**Ag2, Uncharacterized protein C11orf96 homolog, Rattus norvegicus**

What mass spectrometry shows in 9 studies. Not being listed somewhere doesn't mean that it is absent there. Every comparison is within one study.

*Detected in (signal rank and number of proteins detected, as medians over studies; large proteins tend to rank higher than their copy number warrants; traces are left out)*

  glomerulus: rank 1100 of 6200 (1 study)
  kidney tubules: rank 1900 of 5900 (1 study)
  lung: rank 2100 of 6400 (2 studies, 1400 to 2900)
  bone marrow mesenchymal stromal cells: rank 3800 of 7300 (1 study)
  kidney: rank 4300 of 7300 (3 studies, 780 to 4700)
  INS-1E cells: rank 5200 of 10000 (1 study)

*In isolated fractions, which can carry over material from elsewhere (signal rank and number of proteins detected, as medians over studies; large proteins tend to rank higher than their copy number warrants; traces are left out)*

  INS-1E cells, cytoplasm: rank 1600 of 6800 (1 study)

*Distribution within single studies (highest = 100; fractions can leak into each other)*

  kidney 100, liver 25, lung 20, spleen 4, down to testis 3
  fractions of INS-1E cells: cytoplasm 100, whole 16, membranes 1

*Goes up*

  rat PC12 cells (total cell lysate); ATG5 knockout vs wild type: 3.3× (n=3)

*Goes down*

  lungs of neonatal rats; bronchopulmonary dysplasia model with vehicle vs sham: quantified only in Sham (n=6)

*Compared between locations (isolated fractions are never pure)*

  Rattus norvegicus INS-1E cells; cytoplasm vs total lysate: 5× higher (n=3)
  Rattus norvegicus INS-1E cells; membrane fraction vs total lysate: 15× lower (n=3)
  Rattus norvegicus INS-1E cells; nucleus vs total lysate: quantified only in total (n=3)
  Rattus norvegicus; kidney vs lung: 5.6× higher (n=8, technical repeats)
  Rattus norvegicus; liver vs brain: 5.5× higher (n=8, technical repeats)